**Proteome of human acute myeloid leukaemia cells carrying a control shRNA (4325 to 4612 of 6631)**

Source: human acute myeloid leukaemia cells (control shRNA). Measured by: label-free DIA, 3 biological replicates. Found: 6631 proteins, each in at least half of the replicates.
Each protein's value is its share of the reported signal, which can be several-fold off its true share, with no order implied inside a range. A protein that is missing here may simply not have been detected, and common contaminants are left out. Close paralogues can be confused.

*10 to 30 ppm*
ABCC4
ABCD3
ACOT11
ACSF2
ADAT2
AFG2B
AGAP3
AIRIM
ALCAM
ALDH3B1
ALG11
ANKRD35
AP1G2
APBA2
ARHGAP9
ARL14EP
ARMCX3
ASB1
ASMTL
ATE1
ATG101
ATN1
ATP11A
ATP6AP2
B3GNT2
BLOC1S4
BLTP3B
BORCS5
BRAP
BRAT1
CALCOCO1
CAMLG
CCDC90B
CCNB2
CCNL2
CD99
CDC42BPA
CDC45
CHD1
CHEK1
CHUK
CHURC1
CKB
CLEC16A
CNNM4
CNST
COMMD2
COQ4
COX6B1
CUL4B
CYB5R2
DAGLB
DDX28
DDX49
DGKA
DHRS11
DHX33
DMAC2
DNAJC9
DR1
EAF1
EAPP
ECSIT
EEF2K
EHD4
EIF2AK4
ERAL1
ERCC3
ERGIC2
EXOC1
EXOC6B
FAM120B
FAM193A
FAM3A
FBXO3
FBXO45
FHIP2A
FHL1
FLCN
GATD1
GBP4
GCC1
GCC2
GCFC2
GEMIN8
GINS3
GK
GMIP
GMNN
GPR107
GSTCD
GSTT2/GSTT2B
GTF3A
GUF1
HECTD1
HELLS
HEXIM1
HIP1
HLCS
HOMER1
IFT74
IKBKB
IL3RA
INTS9
IP6K1
IPMK
IPO8
IRAG2
IRAK3
IRAK4
ISCA1
ITGA1
KATNB1
KBTBD11
KDM2A
KIAA2013
KIF13B
KLC2
LENG8
LIMA1
LIPT2
LMBR1
LPP
LRCH3
LTN1
MAIP1
MANBA
MAP2K4
MAP3K2
MAPK8
MARK3
MAX
MAZ
MCRIP1
MED22
MED24
MIEF1
MINK1
MIOS
MMS22L
MOB2
MX2
MYO9B
NADK
NAF1
NAGPA
NCAPD3
NDUFA11
NEDD1
NFATC2IP
NFKBIA
NFYC
NIPSNAP3B/NIPSNAP3A
NMNAT3
NUP205
NUP210
PACSIN3
PAN3
PARS2
PCNT
PDCD2
PDLIM4
PDS5B
PDXK
PEPD
PIBF1
PIP5K1A
PLAU
PNKP
POLE4
POLR1G
POLR3G
PPFIBP1
PPP1R12C
PPP1R2
PPP6R2
PRAM1
PRKCA
QRICH1
RAB22A
RAB23
RAB33B
RAB7B
RABL2B
RAD1
RAD21
RAPGEF6
RASA2
RB1
RB1CC1
RBBP5
RBM23
RETREG3
RHOF
RHOT1
RICTOR
RIMOC1
RING1
RNF146
RNF169
RRAGC/RRAGD
SAP30
SCFD2
SDF4
SELENOT
SENP3
SEPSECS
SEPTIN6/SEPTIN11
SERPINB10
SFXN2
SIGLEC7
SIK3
SIRT6
SKA3
SLC25A15
SLC37A4
SLC4A2
SLC5A6
SLC67A1
SLMAP
SLU7
SNX4
SPRYD3
SPRYD7
STAM
STARD3NL
STX3
TBC1D9B
TBPL1
TDRD3
TECPR1
TENT2
TEX30
TFB1M
TIMM10B
TIMM21
TMLHE
TMPPE
TNFAIP2
TNFRSF10B
TNIP1
TPMT
TPRG1L
TRAPPC12
TRAPPC13
TRAPPC6A
TRIM32
TRIM38
TRIP11
TRMU
TRPT1
TTC33
TTI2
UEVLD
USP22
USP32
UTP20
VPS18
VPS37A
VPS53
WASHC3
WDFY4
WDR6
XAF1
XPO6
YIPF3
YOD1
ZFYVE21
ZMYM3
ZNF451
ZNF512
ZNRF2

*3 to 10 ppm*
BAIAP2
CHML
DYNC1LI2
EED
MARCKSL1
MKNK1
MTRF1L
NAB2
NCOA7
NT5E
RHBDD1
SCRN2
TMX4
TRAM1
TRMT61B
UVRAG